Unc45a – Protein unc-45 homolog A, Mus musculus

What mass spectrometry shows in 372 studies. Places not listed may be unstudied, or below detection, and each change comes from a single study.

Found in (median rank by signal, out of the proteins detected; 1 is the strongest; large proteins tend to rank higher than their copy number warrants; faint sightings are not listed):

* NSC-34 cells | rank 370 of 6300 (1 study)
* cortical astrocytes | rank 470 of 6500 (1 study)
* activated CD4+ T cells | rank 500 of 4600 (2 studies, 310 to 680)
* MH22a cells | rank 600 of 6300 (1 study)
* B16-F10 cells | rank 680 of 7400 (1 study)
* thoracic aorta | rank 780 of 7900 (1 study)
* naive CD4+ T cells | rank 730 of 4200 (2 studies, 500 to 960)
* B16 cells | rank 850 of 5600 (1 study)
* immortalized macrophages | rank 820 of 4900 (1 study)
* glomeruli | rank 1200 of 9700 (1 study)
* N9 microglia | rank 990 of 6300 (1 study)
* granulosa cells | rank 770 of 3200 (1 study)
* aortic root | rank 680 of 2400 (1 study)
* aorta | rank 840 of 3600 (5 studies, 770 to 1600)
* spermatocytes | rank 1300 of 7000 (1 study)
* embryo head | rank 1300 of 7400 (1 study)
* lung fibroblasts | rank 1300 of 7100 (1 study)
* ML-1 cells | rank 1300 of 7000 (1 study)
* paw skin | rank 1300 of 6900 (2 studies, 1200 to 1400)
* small intestine epithelium | rank 1100 of 4900 (1 study)
* iKras PDAC cells | rank 1200 of 5100 (1 study)
* Th17 cells | rank 1400 of 6000 (1 study)
* activated B cells | rank 1600 of 7800 (2 studies, 1300 to 1900)
* lymph node T cells | rank 1600 of 7000 (1 study)
* aortic arch | rank 850 of 1900 (2 studies, 510 to 1200)
* colon epithelium (Mus musculus with Citrobacter rodentium) | rank 1600 of 6300 (1 study)
* B cells | rank 1600 of 6800 (2 studies, 680 to 2600)
* MIN6 cells | rank 1800 of 8300 (1 study)
* mini-oocytes | rank 1600 of 6000 (1 study)
* Paneth cells | rank 1400 of 4600 (1 study)
* natural killer cells | rank 1400 of 4600 (1 study)
* distal colon | rank 1700 of 6000 (1 study)
* alveolar type 2 cells | rank 1400 of 3700 (1 study)
* mammary tumor cells | rank 1200 of 2700 (1 study)
* anterior presomitic mesoderm | rank 2000 of 7500 (1 study)
* blastocyst | rank 1500 of 4400 (3 studies, 1300 to 1600)
* Paneth cells (Mus musculus with Salmonella enterica) | rank 1500 of 4600 (1 study)
* pancreatic epithelial cells | rank 1700 of 5400 (1 study)
* colon (Mus musculus with Citrobacter rodentium) | rank 1600 of 4700 (1 study)
* colon epithelial cells | rank 1800 of 5800 (4 studies, 760 to 2300)
* kidney glomerulus | rank 2200 of 8800 (1 study)
* somites | rank 2000 of 7500 (1 study)
* proximal colon | rank 1800 of 5900 (1 study)
* posterior presomitic mesoderm | rank 2000 of 7400 (1 study)
* dorsal root ganglion | rank 2100 of 7900 (3 studies, 530 to 2900)
* podocytes | rank 1800 of 5500 (2 studies, 1500 to 2100)
* Th2 cells | rank 2000 of 7200 (2 studies, 1800 to 2300)
* ileum | rank 1900 of 6100 (1 study)
* large intestine | rank 2100 of 7300 (1 study)
* nucleus pulposus | rank 1600 of 4300 (1 study)
* superior mesenteric artery | rank 1200 of 2400 (1 study)
* fibroblasts | rank 2000 of 6400 (2 studies, 1900 to 2200)
* T-cell blasts | rank 1600 of 4100 (1 study)
* head | rank 1900 of 5800 (1 study)
* colon | rank 1600 of 3900 (9 studies, middle half 1300 to 2100)
* C2C12 cells | rank 2000 of 6100 (2 studies, 1600 to 2400)
* forebrain | rank 2200 of 7600 (1 study)
* alveolar macrophages | rank 1700 of 4000 (1 study)
* lung tumor | rank 1900 of 5000 (2 studies, 1100 to 2600)
* cytotoxic T cells | rank 2100 of 6600 (5 studies, 730 to 2400)
* hepatocytes | rank 2300 of 7700 (2 studies, 1200 to 3400)
* CD4+ T cells | rank 2200 of 7100 (7 studies, 1300 to 4200)
* MutuDC cells | rank 2200 of 6400 (1 study)
* blood progenitor cells | rank 2500 of 8300 (1 study)
* lung | rank 2200 of 6300 (15 studies, middle half 1700 to 2600)
* stomach | rank 2400 of 7700 (3 studies, 1400 to 2500)
* brain endothelial cells | rank 2000 of 5500 (3 studies, 1600 to 2500)
* retinal progenitor cells | rank 1900 of 4700 (1 study)
* NIH-3T3 cells | rank 2000 of 5300 (6 studies, 1400 to 3100)
* E0771 cells | rank 2200 of 6000 (1 study)
* neocortex | rank 2000 of 5100 (1 study)
* mesangial cells | rank 1700 of 3500 (1 study)
* bone marrow inflammatory monocytes | rank 2300 of 6700 (1 study)
* CD8+ T cells | rank 2400 of 6700 (12 studies, middle half 1800 to 2700)
* neural stem cells | rank 2200 of 6000 (2 studies, 1300 to 3200)
* muscle satellite cells | rank 1500 of 2700 (1 study)
* KPK cells | rank 1800 of 3700 (1 study)
* J774A.1 cells | rank 2300 of 5900 (1 study)
* tenocytes | rank 2300 of 6200 (1 study)
* embryonic fibroblasts | rank 2400 of 6400 (19 studies, middle half 1700 to 2700)
* liver sinusoidal endothelial cells | rank 2400 of 6500 (1 study)
* visceral adipose tissue | rank 2800 of 8700 (1 study)
* full-grown oocytes | rank 2000 of 4200 (1 study)
* testis | rank 2700 of 7800 (4 studies, 2600 to 5500)
* Neuro-2a cells | rank 2700 of 7200 (2 studies, 2300 to 3100)
* bEnd.3 cells | rank 2300 of 5300 (2 studies, 1900 to 2700)
* spleen B cells | rank 2400 of 5900 (2 studies, 2300 to 2600)
* pancreatic islets | rank 2700 of 7200 (4 studies, 2200 to 3600)
* late 2-cell embryo | rank 2300 of 5200 (2 studies, 1900 to 2700)
* subcutaneous adipose tissue | rank 3000 of 8700 (1 study)
* pericytes | rank 2300 of 5000 (1 study)
* IMG microglial cells | rank 2800 of 7700 (2 studies, 1600 to 4000)
* sublingual gland | rank 2000 of 3900 (1 study)
* spermatogonia | rank 2500 of 5900 (2 studies, 2400 to 2600)
* intestine | rank 2800 of 7600 (3 studies, 2000 to 5200)
* mast cells | rank 2600 of 6600 (1 study)
* pancreatic cancer cells | rank 2700 of 7100 (1 study)
* gastric epithelial cells | rank 2100 of 4400 (1 study)
* late 1-cell embryo | rank 2300 of 5200 (2 studies, 2000 to 2700)
* RAW264.7 cells | rank 2400 of 5500 (2 studies, 2300 to 2500)
* LM3 cells | rank 2500 of 5800 (1 study)
* glomerulus | rank 2300 of 5100 (4 studies, 1700 to 3100)
* spinal cord macrophages | rank 3000 of 8400 (1 study)
* kidney medullary cells | rank 2100 of 4200 (1 study)
* embryonic stem cells | rank 2300 of 5000 (23 studies, middle half 2000 to 2700)
* gastruloids | rank 2300 of 5000 (1 study)
* KP-1 cells | rank 2000 of 3600 (1 study)
* submandibular gland | rank 2000 of 3900 (1 study)
* γδT17 cells | rank 2600 of 6100 (1 study)
* MII oocytes | rank 2400 of 5200 (2 studies, 2100 to 2700)
* pancreatic cancer organoids | rank 2400 of 5100 (1 study)
* LLC cells | rank 2400 of 5500 (1 study)
* brown adipose tissue | rank 2700 of 6600 (2 studies, 2100 to 3300)
* back skin | rank 2000 of 3600 (1 study)
* 3T3-L1 adipocytes | rank 1800 of 3000 (1 study)
* cortical neurons (Mus musculus with West Nile virus) | rank 2300 of 4800 (1 study)
* cecum | rank 2200 of 4200 (1 study)
* T cells | rank 2600 of 6100 (3 studies, 2400 to 2900)
* NCU10K cells | rank 2000 of 3600 (1 study)
* calvarial osteoblasts | rank 2400 of 4800 (1 study)
* muscle | rank 2000 of 3500 (1 study)
* primary neurons | rank 3300 of 9200 (1 study)
* cancer-associated fibroblasts | rank 2600 of 5500 (1 study)
* MEF cells | rank 2500 of 5100 (1 study)
* liver endothelial cells | rank 2200 of 4100 (1 study)
* AML12 cells | rank 2200 of 4100 (3 studies, 2000 to 2300)
* induced regulatory T cells | rank 2100 of 3800 (1 study)
* glomerular endothelial cells | rank 2200 of 4000 (1 study)
* embryo | rank 2600 of 5400 (2 studies, 1600 to 3500)
* cortical thymic epithelial cells | rank 1900 of 2900 (1 study)
* small intestine | rank 2700 of 6000 (2 studies, 2400 to 3100)
* Hepa 1-6 cells | rank 2800 of 6100 (2 studies, 1700 to 3800)
* spleen | rank 3000 of 7000 (10 studies, middle half 2000 to 3700)
* forepaw | rank 2100 of 3500 (1 study)
* mIMCD-3 cells | rank 2600 of 5100 (2 studies, 2300 to 2800)
* small cell lung cancer cells | rank 2700 of 5700 (1 study)
* kidney | rank 2800 of 6000 (15 studies, middle half 2100 to 3500)
* thymus | rank 3200 of 7800 (3 studies, 2100 to 3300)
* bone marrow neutrophils | rank 2300 of 4000 (3 studies, 1700 to 2400)
* Ba/F3 cells | rank 2700 of 5300 (2 studies, 2500 to 2900)
* spleen T cells | rank 2100 of 3300 (1 study)
* BV-2 cells | rank 3100 of 7100 (2 studies, 2100 to 4200)
* liver | rank 2800 of 5700 (46 studies, middle half 1900 to 3300)
* peritoneal mast cells | rank 2600 of 4700 (1 study)
* intestinal crypts | rank 2300 of 3800 (2 studies, 1900 to 2700)
* brain | rank 3100 of 6900 (7 studies, 1200 to 4800)
* bone marrow-derived macrophages | rank 3000 of 6300 (6 studies, 1600 to 4100)
* diaphragm | rank 3000 of 6100 (1 study)
* ovary | rank 3200 of 6900 (2 studies, 1700 to 4600)
* naive CD8+ T cells | rank 2700 of 4700 (2 studies, 2400 to 3000)
* heart | rank 2700 of 4800 (6 studies, 2100 to 4600)
* retina | rank 3000 of 5900 (4 studies, 590 to 4100)
* preosteoclasts | rank 2900 of 5600 (1 study)
* CLU177 cells | rank 2500 of 4100 (1 study)
* round spermatids | rank 3300 of 7000 (1 study)
* pluripotent stem cells | rank 3300 of 7000 (1 study)
* lung neutrophils | rank 2600 of 4200 (1 study)
* activated splenocytes | rank 2900 of 5000 (1 study)
* circle of Willis | rank 2600 of 4000 (1 study)
* BMA3.1A7 cells | rank 3100 of 5500 (1 study)
* primary myoblasts | rank 3200 of 6000 (1 study)
* cortical neurons | rank 3100 of 5500 (5 studies, 2300 to 4000)
* sciatic nerve | rank 3500 of 7000 (3 studies, 2800 to 3800)
* heart left ventricle | rank 3000 of 5100 (2 studies, 2500 to 3500)
* AML cells | rank 3200 of 5600 (1 study)
* cultured microglia | rank 3600 of 7000 (1 study)
* lung adenocarcinoma cells | rank 3200 of 5500 (1 study)
* bone marrow | rank 3800 of 7600 (2 studies, 3400 to 4100)
* immortalized bone marrow-derived macrophages | rank 3300 of 5700 (2 studies, 3200 to 3300)
* hepatoma cells | rank 4000 of 8600 (1 study)
* spinal cord neural stem cells | rank 3200 of 5400 (1 study)
* striatum | rank 3600 of 6500 (3 studies, 2500 to 4400)
* muscle stem cells | rank 3400 of 5900 (2 studies, 3000 to 3800)
* intestinal epithelial cells | rank 3800 of 7300 (1 study)
* femur | rank 3600 of 6200 (1 study)
* preCFU-E bone marrow progenitors | rank 3000 of 4400 (1 study)
* Hoxb8-derived macrophages | rank 3000 of 4300 (1 study)
* intestinal organoids | rank 3300 of 5300 (2 studies, 2700 to 3900)
* hippocampal neurons | rank 4100 of 8000 (1 study)
* epididymal white adipose tissue | rank 3400 of 5500 (4 studies, 2700 to 4200)
* blood myeloid cells | rank 3600 of 6000 (1 study)
* midbrain | rank 3300 of 5100 (1 study)
* skin fibroblasts | rank 3500 of 5400 (1 study)
* spinal cord stem cell cultures | rank 4200 of 7700 (1 study)
* CGR8 cells | rank 3800 of 6000 (1 study)
* gonadal white adipocytes | rank 4200 of 7600 (1 study)
* gonadal adipose tissue | rank 4000 of 6400 (1 study)
* microglia | rank 4300 of 7400 (3 studies, 3500 to 5300)
* pancreas | rank 4400 of 7400 (2 studies, 4100 to 4600)
* subcutaneous white adipose tissue | rank 4300 of 7100 (2 studies, 4000 to 4500)
* hippocampus | rank 4500 of 7700 (3 studies, 3800 to 5000)
* cerebral cortex | rank 4800 of 8600 (1 study)
* adipose tissue | rank 4200 of 6500 (1 study)
* thalamus | rank 5000 of 8800 (1 study)
* forearm bone | rank 4400 of 6400 (1 study)
* hematopoietic progenitor cells | rank 4500 of 6600 (1 study)
* kidney tubules | rank 4500 of 6600 (1 study)

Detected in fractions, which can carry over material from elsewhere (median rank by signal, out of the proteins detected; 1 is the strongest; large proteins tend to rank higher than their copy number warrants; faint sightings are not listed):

* brain endothelial cells, extracellular vesicles | rank 210 of 4900 (1 study)
* mesothelial cells, cytosol | rank 860 of 4200 (1 study)
* embryonic stem cells, chromatin | rank 1300 of 7900 (1 study)
* heart left ventricle, soluble fraction | rank 1600 of 5500 (1 study)
* bone marrow, cytoplasm | rank 2100 of 8000 (1 study)

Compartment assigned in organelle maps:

* cytoplasm | liver

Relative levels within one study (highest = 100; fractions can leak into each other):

* liver 100, kidney 83, brain 43
* blastocyst 100, 8-cell embryo 57, 4-cell embryo 56, morula 54, down to late 1-cell embryo 48
* cultured microglia 100, BV-2 cells 78, microglia 9
* kidney 100, liver 89, brain 56
* stomach 100, lung 66, large intestine 60, small intestine 46, down to brain 14
* paw skin 100, sciatic nerve 40, dorsal root ganglion 38, dorsal spinal cord 10
* fractions of neural stem cells: cytosol 100, whole 64, nucleus 36

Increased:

* LPS + IL-4 stimulation vs naive, in primary B cells from mouse lymph nodes, activated in culture: 2.2x (n=3)
* activated vs naive, in primary B cells from mouse lymph nodes: 1.7x (n=3)
* LPS and IL-4 (24 h) vs naive, in CD19+ B cells sorted from lymph nodes of adult C57BL/6 mice: 1.9x (n=3)
* CD3/CD28 activation for 48 h vs non-stimulated, empty vector, in primary CD4+ T cells from mice transduced with an empty vector: 1.5x (n=4)
* 72 h vs 0 h, in mouse embryonic stem cell-derived gastruloids: 1.5x (n=3)
* sepsis-associated acute kidney injury vs sepsis without kidney injury, both 24 h after LPS, in kidney of adult male C57BL/6 mice: 1.5x (n=6)
* hepatocyte-specific HyD-LIR-Venus expression (Alb-Cre) vs HyD-LIR flox/flox control without Cre, in livers of 5-week-old HyD-LIR flox/flox mice: 1.7x
* hepatocyte-specific Atg7 knockout vs control, in cytoplasmic fraction of livers from 3-month-old C57BL/6 mice: 2.2x
* hepatocyte Atg7 knockout with p62 S351A vs control, in cytoplasmic fraction of livers from 3-month-old C57BL/6 mice: 2.1x
* partial hepatectomy vs control, in liver of mice: 1.6x (n=7)
* bleomycin vs saline, in Vcan heterozygous mice, in lung tissue of mice: quantified only in Vcan+/- bleomycin (n=3)
* 4F mini-oocytes (day 21) vs in vivo fully grown oocytes, in oocyte-like cells (mini-oocytes) induced in culture from mouse embryonic stem cells vs fully grown oocytes collected from ovaries of mice: 1.8x (n=3)
* 8F mini-oocytes (day 21) vs in vivo fully grown oocytes, in oocyte-like cells (mini-oocytes) induced in culture from mouse embryonic stem cells vs fully grown oocytes collected from ovaries of mice: 1.7x (n=3)
* 24 h activation with anti-CD3/CD28 vs resting, young mice, in naive CD4+ T cells purified from spleens of mice: 2.3x (n=3)
* IFN-γ activation vs resting, in phagosomes isolated from RAW264.7 mouse macrophages: 2.3x (n=3)
* 4 weeks vs 1 week of age, in spleen of C57BL/6J mice: 1.5x (n=10)

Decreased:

* high-fat diet vs normal chow diet, in aorta arch of adult male Ldlr-/- mice: 1.8x (n=5)
* high-fat diet vs regular chow diet, 6 months, in aorta of Ldlr-deficient mice: 2x (n=4)
* smooth muscle Srf knockout vs Cre-negative control, in whole aorta of Srf-floxed mice treated with tamoxifen: 1.5x (n=6)
* LmnaG609G/G609G progeria (Mmp13+/+) vs wild type, in aortic arch of 10-week-old mice (formalin-fixed, paraffin-embedded): 1.6x (n=5)
* quizartinib (24 h) vs untreated, in mouse Ba/F3 cells expressing FLT3-ITD with the insertion in the tyrosine kinase domain: 1.6x (n=4)
* wild-type C. rodentium-attached cells (6 dpi) vs uninfected, in EpCAM+ colonic epithelial cells sorted from distal colon of C57BL/6 mice: 1.5x (n=3)
* CRM12 C. rodentium-attached cells (6 dpi) vs uninfected, in EpCAM+ colonic epithelial cells sorted from distal colon of C57BL/6 mice: 1.5x (n=3)
* CHIR99021 only (PD0325901 withdrawn) for 3 days vs 2iL, in mouse E14Tg2a embryonic stem cells: 1.9x (n=3)
* mTOR inhibitor (48 h) vs untreated, in mouse E14 embryonic stem cells: 1.6x (n=3)
* 120 h vs 0 h, in mouse embryonic stem cell-derived gastruloids: 1.5x (n=3)
* Pam3CSK4 priming then transfected Kdo2-lipid A vs untreated, in immortalized bone-marrow-derived macrophages from mice: 3x (n=3)
* wild-type Citrobacter rodentium infection vs uninfected, in intestinal epithelial cells isolated from the colon of mice: 1.3x (n=2)
* differentiated enterocyte-like state (Wnt inhibition with IWP-2) vs crypt-like state (Wnt stimulation with CHIR99021), in mini-gut organoids grown from mouse Lgr5+ intestinal stem cells in Matrigel: 1.5x (n=3)
* differentiated (Wnt inhibition, IWP-2) vs crypt-like (Wnt stimulation, CHIR99021), in mini-gut organoids grown in Matrigel from mouse Lgr5+ intestinal stem cells: 1.5x (n=3)
* zygotene vs leptotene spermatocytes, in sorted male germ cells from mouse testis: 1.7x (n=3)
* early pachytene vs zygotene spermatocytes, in sorted male germ cells from mouse testis: 1.6x (n=3)
* smooth muscle-specific LRP1 knockout vs wild type, in superior mesenteric artery of 14-week-old mice: 2.1x (n=4)

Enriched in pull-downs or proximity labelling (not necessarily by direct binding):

* ADNP-3xFLAG-V5 pull-down vs untagged parental control, in tag pull-downs from mouse embryonic stem cells: quantified only in ADNP WT (n=3)
* BMAL1 pull-down vs IgG control, ZT7, in chromatin immunoprecipitates from formaldehyde-crosslinked lung of C57BL/6N mice: quantified only in BMAL1 ZT7 (n=3)

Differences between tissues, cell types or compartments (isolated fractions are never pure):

* MoVes vs large EVs, in extracellular vesicles from mouse 4T1 breast cancer cells: 1.5x lower (n=3)
* isolated brain endothelial cells vs full brain tissue, in Mus musculus: 16x higher (n=4)
* distal vs proximal colon epithelium, in Mus musculus: 1.9x higher (n=4)
* dorsal spinal cord vs dorsal root ganglia, in Mus musculus: 3.7x lower (n=6)
* kidney vs brain, in Mus musculus: 1.9x higher (n=2)
* kidney vs brain, in Mus musculus: 1.8x higher (n=2)
* liver vs brain, in Mus musculus: 2.3x higher (n=2)
* liver vs brain, in Mus musculus: 1.6x higher (n=2)
* lung vs liver, ZT7, in Mus musculus nuclear extract: 1.5x higher (n=3)
* mesangial cells vs endothelial cells, in Mus musculus: 1.6x higher (n=5)
* nucleus vs whole cell input, in mouse neural stem cells: 1.8x lower (n=4)
* nucleus vs cytosol, in mouse neural stem cells: 2.8x lower (n=4)
* TIS vs parental cell lysate, in Mus musculus T-cell blasts: 1.8x higher (n=3)
* thymus vs spleen, in Mus musculus: 1.5x higher (n=3)